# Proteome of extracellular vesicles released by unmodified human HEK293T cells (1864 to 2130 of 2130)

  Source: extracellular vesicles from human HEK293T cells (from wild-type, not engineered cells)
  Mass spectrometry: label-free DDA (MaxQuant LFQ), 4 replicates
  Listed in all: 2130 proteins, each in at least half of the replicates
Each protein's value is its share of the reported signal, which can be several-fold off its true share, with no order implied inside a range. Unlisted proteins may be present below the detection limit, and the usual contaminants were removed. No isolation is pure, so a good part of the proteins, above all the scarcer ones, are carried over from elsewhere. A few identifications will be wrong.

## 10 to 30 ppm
gene	accession	description
C4A/C4B	P0C0L4	Complement C4-A
CASKIN2	Q8WXE0	Caskin-2
CLTCL1	P53675	Clathrin heavy chain 2
COPS4	Q9BT78	COP9 signalosome complex subunit 4
DNAJC5	Q9H3Z4	DnaJ homolog subfamily C member 5
DST	Q03001	Dystonin
FAM234B	A2RU67	Protein FAM234B
FANCD2	Q9BXW9	Fanconi anemia group D2 protein
FIBP	O43427	Acidic fibroblast growth factor intracellular-binding protein
GTF2I	P78347	General transcription factor II-I
HELZ	P42694	Probable helicase with zinc finger domain
HGFAC	Q04756	Hepatocyte growth factor activator serine protease
KCMF1	Q9P0J7	E3 ubiquitin-protein ligase KCMF1
KIF20A	O95235	Kinesin-like protein KIF20A
MEMO1	Q9Y316	Protein MEMO1
MEPCE	Q7L2J0	7SK snRNA methylphosphate capping enzyme
MFSD1	Q9H3U5	Lysosomal dipeptide transporter MFSD1
MON2	Q7Z3U7	Protein MON2 homolog
PCOLCE2	Q9UKZ9	Procollagen C-endopeptidase enhancer 2
PDLIM1	O00151	PDZ and LIM domain protein 1
PGLS	O95336	6-phosphogluconolactonase
PRCP	P42785	Lysosomal Pro-X carboxypeptidase
PRKCSH	P14314	Glucosidase 2 subunit beta
PTPN11	Q06124	Tyrosine-protein phosphatase non-receptor type 11
PWP2	Q15269	Periodic tryptophan protein 2 homolog
RAB18	Q9NP72	Ras-related protein Rab-18
SF3A3	Q12874	Splicing factor 3A subunit 3
SLC6A6	P31641	Sodium- and chloride-dependent taurine transporter
SREK1	Q8WXA9	Splicing regulatory glutamine/lysine-rich protein 1
SRPK2	P78362	SRSF protein kinase 2
THOC6	Q86W42	THO complex subunit 6
TRANK1	O15050	TPR and ankyrin repeat-containing protein 1

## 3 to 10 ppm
gene_name	protein_id	name
ABRAXAS2	Q15018	BRISC complex subunit Abraxas 2
ACVR1B	P36896	Activin receptor type-1B
ADAMTS7	Q9UKP4	A disintegrin and metalloproteinase with thrombospondin motifs 7
ADCY9	O60503	Adenylate cyclase type 9
ADIPOR1	Q96A54	Adiponectin receptor protein 1
ADK	P55263	Adenosine kinase
AFG2A	Q8NB90	ATPase family gene 2 protein homolog A
AIP	O00170	AH receptor-interacting protein
AK1	P00568	Adenylate kinase isoenzyme 1
AKR1A1	P14550	Aldo-keto reductase family 1 member A1
ALDH2	P05091	Aldehyde dehydrogenase, mitochondrial
AP1AR	Q63HQ0	AP-1 complex-associated regulatory protein
AP1M1	Q9BXS5	AP-1 complex subunit mu-1
APOBEC3C	Q9NRW3	DNA dC->dU-editing enzyme APOBEC-3C
ARFGEF1	Q9Y6D6	Brefeldin A-inhibited guanine nucleotide-exchange protein 1
ARHGEF2	Q92974	Rho guanine nucleotide exchange factor 2
ARL3	P36405	ADP-ribosylation factor-like protein 3
ARMC8	Q8IUR7	Armadillo repeat-containing protein 8
ASH2L	Q9UBL3	Set1/Ash2 histone methyltransferase complex subunit ASH2
ATM	Q13315	Serine-protein kinase ATM
ATP2B3	Q16720	Plasma membrane calcium-transporting ATPase 3
B4GALT3	O60512	Beta-1,4-galactosyltransferase 3
BDH2	Q9BUT1	Dehydrogenase/reductase SDR family member 6
BMP7	P18075	Bone morphogenetic protein 7
BZW1	Q7L1Q6	eIF5-mimic protein 2
C12orf57	Q99622	Protein C10
C2CD5	Q86YS7	C2 domain-containing protein 5
CBX3	Q13185	Chromobox protein homolog 3
CHAF1B	Q13112	Chromatin assembly factor 1 subunit B
CHMP4C	Q96CF2	Charged multivesicular body protein 4c
CHORDC1	Q9UHD1	Cysteine and histidine-rich domain-containing protein 1
CILP2	Q8IUL8	Cartilage intermediate layer protein 2
CKAP5	Q14008	Cytoskeleton-associated protein 5
CLASP2	O75122	CLIP-associating protein 2
CMTM4	Q8IZR5	CKLF-like MARVEL transmembrane domain-containing protein 4
CMTR1	Q8N1G2	Cap-specific mRNA (nucleoside-2'-O-)-methyltransferase 1
CNKSR3	Q6P9H4	Connector enhancer of kinase suppressor of ras 3
CNOT9	Q92600	CCR4-NOT transcription complex subunit 9
COG4	Q9H9E3	Conserved oligomeric Golgi complex subunit 4
COG5	Q9UP83	Conserved oligomeric Golgi complex subunit 5
CRISPLD1	Q9H336	Cysteine-rich secretory protein LCCL domain-containing 1
CSNK1G2	P78368	Casein kinase I isoform gamma-2
CTSF	Q9UBX1	Cathepsin F
DBNL	Q9UJU6	Drebrin-like protein
DCAF7	P61962	DDB1- and CUL4-associated factor 7
DCXR	Q7Z4W1	L-xylulose reductase
DDX46	A0A0C4DG89	Probable ATP-dependent RNA helicase DDX46
DICER1	Q9UPY3	Endoribonuclease Dicer
DLG3	Q92796	Disks large homolog 3
DNAJC13	O75165	DnaJ homolog subfamily C member 13
DNM1L	O00429	Dynamin-1-like protein
DOCK11	Q5JSL3	Dedicator of cytokinesis protein 11
DUS3L	Q96G46	tRNA-dihydrouridine(47) synthase [NAD(P)(+)]-like
DVL2	O14641	Segment polarity protein dishevelled homolog DVL-2
EDC3	Q96F86	Enhancer of mRNA-decapping protein 3
EEFSEC	P57772	Selenocysteine-specific elongation factor
EIF5B	O60841	Eukaryotic translation initiation factor 5B
EPB41L1	Q9H4G0	Band 4.1-like protein 1
ETF1	P62495	Eukaryotic peptide chain release factor subunit 1
ETFB	P38117	Electron transfer flavoprotein subunit beta
EXOSC10	Q01780	Exosome complex component 10
EXOSC5	Q9NQT4	Exosome complex component RRP46
F13A1	P00488	Coagulation factor XIII A chain
FGFR1	P11362	Fibroblast growth factor receptor 1
FRS2	Q8WU20	Fibroblast growth factor receptor substrate 2
FRYL	O94915	Protein furry homolog-like
FZD6	O60353	Frizzled-6
GAK	O14976	Cyclin-G-associated kinase
GAS1	P54826	Growth arrest-specific protein 1
GATAD2A	Q86YP4	Transcriptional repressor p66-alpha
GLRX3	O76003	Glutaredoxin-3
GMPR2	Q9P2T1	GMP reductase 2
GRHPR	Q9UBQ7	Glyoxylate reductase/hydroxypyruvate reductase
GSTO1	P78417	Glutathione S-transferase omega-1
HEG1	Q9ULI3	Protein HEG homolog 1
HINT3	Q9NQE9	Adenosine 5'-monophosphoramidase HINT3
HOOK1	Q9UJC3	Protein Hook homolog 1
HSPE1-MOB4	S4R3N1	10 kDa heat shock protein, mitochondrial
HTT	P42858	Huntingtin
IDH3B	O43837	Isocitrate dehydrogenase [NAD] subunit beta, mitochondrial
IGF2BP2	Q9Y6M1	Insulin-like growth factor 2 mRNA-binding protein 2
IGF2BP3	O00425	Insulin-like growth factor 2 mRNA-binding protein 3
IGFBP2	P18065	Insulin-like growth factor-binding protein 2
ITGA3	P26006	Integrin alpha-3
KCT2	Q8NC54	Keratinocyte-associated transmembrane protein 2
KIAA1549	Q9HCM3	UPF0606 protein KIAA1549
KPNA1	P52294	Importin subunit alpha-5
KPNA4	O00629	Importin subunit alpha-3
LGR4	Q9BXB1	Leucine-rich repeat-containing G-protein coupled receptor 4
LIN7A	O14910	Protein lin-7 homolog A
LMNB1	P20700	Lamin-B1
LRFN1	Q9P244	Leucine-rich repeat and fibronectin type III domain-containing protein 1
LRRC47	Q8N1G4	Leucine-rich repeat-containing protein 47
LRRC59	Q96AG4	Leucine-rich repeat-containing protein 59
LRRC8A	Q8IWT6	Volume-regulated anion channel subunit LRRC8A
LUC7L2	Q9Y383	Putative RNA-binding protein Luc7-like 2
MAN2B1	O00754	Lysosomal alpha-mannosidase
MAPRE2	Q15555	Microtubule-associated protein RP/EB family member 2
MELTF	P08582	Melanotransferrin
MET	P08581	Hepatocyte growth factor receptor
MLF2	Q15773	Myeloid leukemia factor 2
MRI1	Q9BV20	Methylthioribose-1-phosphate isomerase
MTR	Q99707	Methionine synthase
MYCBP2	O75592	E3 ubiquitin-protein ligase MYCBP2
NAA50	Q9GZZ1	N-alpha-acetyltransferase 50
NACA	Q13765	Nascent polypeptide-associated complex subunit alpha
NAE1	Q13564	NEDD8-activating enzyme E1 regulatory subunit
NAPG	Q99747	Gamma-soluble NSF attachment protein
NBR1	Q14596	Next to BRCA1 gene 1 protein
NEDD1	Q8NHV4	Protein NEDD1
NF1	P21359	Neurofibromin
NISCH	Q9Y2I1	Nischarin
NIT1	Q86X76	Deaminated glutathione amidase
NIT2	Q9NQR4	Omega-amidase NIT2
NLGN1	Q8N2Q7	Neuroligin-1
NMD3	Q96D46	60S ribosomal export protein NMD3
NOG	Q13253	Noggin
NUDT5	Q9UKK9	ADP-sugar pyrophosphatase
OGFR	Q9NZT2	Opioid growth factor receptor
OXSR1	O95747	Serine/threonine-protein kinase OSR1
P4HA2	O15460	Prolyl 4-hydroxylase subunit alpha-2
PAFAH1B3	Q15102	Platelet-activating factor acetylhydrolase IB subunit alpha1
PCDH9	Q9HC56	Protocadherin-9
PDHA1	P08559	Pyruvate dehydrogenase E1 component subunit alpha, somatic form, mitochondrial
PDIA4	P13667	Protein disulfide-isomerase A4
PFDN2	Q9UHV9	Prefoldin subunit 2
PHPT1	Q9NRX4	14 kDa phosphohistidine phosphatase
PLAA	Q9Y263	Phospholipase A-2-activating protein
PLCB1	Q9NQ66	1-phosphatidylinositol 4,5-bisphosphate phosphodiesterase beta-1
PLCB3	Q01970	1-phosphatidylinositol 4,5-bisphosphate phosphodiesterase beta-3
PMAIP1	Q13794	Phorbol-12-myristate-13-acetate-induced protein 1
PNKP	Q96T60	Bifunctional polynucleotide phosphatase/kinase
POLR2E	P19388	DNA-directed RNA polymerases I, II, and III subunit RPABC1
POLR2L	P62875	DNA-directed RNA polymerases I, II, and III subunit RPABC5
POP4	O95707	Ribonuclease P protein subunit p29
PPIH	O43447	Peptidyl-prolyl cis-trans isomerase H
PPP1R7	Q15435	Protein phosphatase 1 regulatory subunit 7
PPP3CA	Q08209	Protein phosphatase 3 catalytic subunit alpha
PRPF6	O94906	Pre-mRNA-processing factor 6
PUM1	Q14671	Pumilio homolog 1
PYGB	P11216	Glycogen phosphorylase, brain form
RAB34	Q9BZG1	Ras-related protein Rab-34
RAB3GAP1	Q15042	Rab3 GTPase-activating protein catalytic subunit
RBM4	Q9BWF3	RNA-binding protein 4
RCL1	Q9Y2P8	RNA 3'-terminal phosphate cyclase-like protein
REPIN1	Q9BWE0	DNA-binding protein REPIN1
RGS19	P49795	Regulator of G-protein signaling 19
RMND5A	Q9H871	E3 ubiquitin-protein transferase RMND5A
RNF149	Q8NC42	E3 ubiquitin-protein ligase RNF149
RNF20	Q5VTR2	E3 ubiquitin-protein ligase BRE1A
ROCK2	O75116	Rho-associated protein kinase 2
ROR1	Q01973	Inactive tyrosine-protein kinase transmembrane receptor ROR1
RPAP1	Q9BWH6	RNA polymerase II-associated protein 1
SAE1	Q9UBE0	SUMO-activating enzyme subunit 1
SCRN1	Q12765	Secernin-1
SDC1	P18827	Syndecan-1
SERPINH1	P50454	Serpin H1
SLC15A4	Q8N697	Solute carrier family 15 member 4
SLC22A5	O76082	Organic cation/carnitine transporter 2
SLC25A5	P05141	ADP/ATP translocase 2
SLC26A11	Q86WA9	Sodium-independent sulfate anion transporter
SLC38A3	Q99624	Sodium-coupled neutral amino acid transporter 3
SNRPA	P09012	U1 small nuclear ribonucleoprotein A
STAM2	O75886	Signal transducing adapter molecule 2
STON2	Q8WXE9	Stonin-2
SULF1	Q8IWU6	Extracellular sulfatase Sulf-1
SUMO1	P63165	Small ubiquitin-related modifier 1
SUPT5H	O00267	Transcription elongation factor SPT5
SV2A	Q7L0J3	Synaptic vesicle glycoprotein 2A
TARS2	Q9BW92	Threonine--tRNA ligase, mitochondrial
TBC1D24	Q9ULP9	TBC1 domain family member 24
TMEM33	P57088	Transmembrane protein 33
TMSB15B/TMSB15A	P0CG35	Thymosin beta-15B
TOM1	O60784	Target of Myb1 membrane trafficking protein
TOMM34	Q15785	Mitochondrial import receptor subunit TOM34
TONSL	Q96HA7	Tonsoku-like protein
TSSC4	Q9Y5U2	U5 small nuclear ribonucleoprotein TSSC4
TTI1	O43156	TELO2-interacting protein 1 homolog
TWF1	Q12792	Twinfilin-1
UBA52	P62987	Ubiquitin-ribosomal protein eL40 fusion protein
UCHL3	P15374	Ubiquitin carboxyl-terminal hydrolase isozyme L3
UGGT1	Q9NYU2	UDP-glucose:glycoprotein glucosyltransferase 1
USP14	P54578	Ubiquitin carboxyl-terminal hydrolase 14
USP8	P40818	Ubiquitin carboxyl-terminal hydrolase 8
VAPB	O95292	Vesicle-associated membrane protein-associated protein B/C
VPS18	Q9P253	Vacuolar protein sorting-associated protein 18 homolog
VPS26A	O75436	Vacuolar protein sorting-associated protein 26A
WDR36	Q8NI36	WD repeat-containing protein 36
WDR37	Q9Y2I8	WD repeat-containing protein 37
WDR91	A4D1P6	WD repeat-containing protein 91
WWP1	Q9H0M0	NEDD4-like E3 ubiquitin-protein ligase WWP1
YIPF4	Q9BSR8	Protein YIPF4
YPEL5	P62699	Protein yippee-like 5
ZDHHC9	Q9Y397	Palmitoyltransferase ZDHHC9

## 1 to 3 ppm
gene	accession	name
ACBD3	Q9H3P7	Golgi resident protein GCP60
ADCY3	O60266	Adenylate cyclase type 3
ANKRD46	Q86W74	Ankyrin repeat domain-containing protein 46
ATP11B	Q9Y2G3	Phospholipid-transporting ATPase IF
ATP8A1	Q9Y2Q0	Phospholipid-transporting ATPase IA
BCLAF1	Q9NYF8	Bcl-2-associated transcription factor 1
BLVRB	P30043	Flavin reductase (NADPH)
BPNT1	O95861	3'(2'),5'-bisphosphate nucleotidase 1
CALR	P27797	Calreticulin
CBX5	P45973	Chromobox protein homolog 5
CCDC124	Q96CT7	Coiled-coil domain-containing protein 124
CUL7	Q14999	Cullin-7
DIAPH1	O60610	Protein diaphanous homolog 1
FAT3	Q8TDW7	Protocadherin Fat 3
FTSJ3	Q8IY81	pre-rRNA 2'-O-ribose RNA methyltransferase FTSJ3
G3BP1	Q13283	Ras GTPase-activating protein-binding protein 1
GNA12	Q03113	Guanine nucleotide-binding protein subunit alpha-12
HECTD1	Q9ULT8	E3 ubiquitin-protein ligase HECTD1
IDE	P14735	Insulin-degrading enzyme
IDI1	Q13907	Isopentenyl-diphosphate Delta-isomerase 1
IRAK1	P51617	Interleukin-1 receptor-associated kinase 1
MAP7D1	Q3KQU3	MAP7 domain-containing protein 1
ME1	P48163	NADP-dependent malic enzyme
MFSD8	Q8NHS3	Major facilitator superfamily domain-containing protein 8
POLR3K	Q9Y2Y1	DNA-directed RNA polymerase III subunit RPC10
RAE1	P78406	mRNA export factor RAE1
RAPGEF6	Q8TEU7	Rap guanine nucleotide exchange factor 6
RFC4	P35249	Replication factor C subunit 4
SCUBE1	Q8IWY4	Signal peptide, CUB and EGF-like domain-containing protein 1
SEC24C	P53992	Protein transport protein Sec24C
SLC16A7	O60669	Monocarboxylate transporter 2
STAU1	O95793	Double-stranded RNA-binding protein Staufen homolog 1
TOE1	Q96GM8	Target of EGR1 protein 1
TOP2A	P11388	DNA topoisomerase 2-alpha
TPR	P12270	Nucleoprotein TPR
TUFM	P49411	Elongation factor Tu, mitochondrial
WDR81	Q562E7	WD repeat-containing protein 81
ZNRF3	Q9ULT6	E3 ubiquitin-protein ligase ZNRF3

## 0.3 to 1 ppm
gene	protein_id	description
ATP2A2	P16615	Sarcoplasmic/endoplasmic reticulum calcium ATPase 2
HSPD1	P10809	60 kDa heat shock protein, mitochondrial
PCNP	Q8WW12	PEST proteolytic signal-containing nuclear protein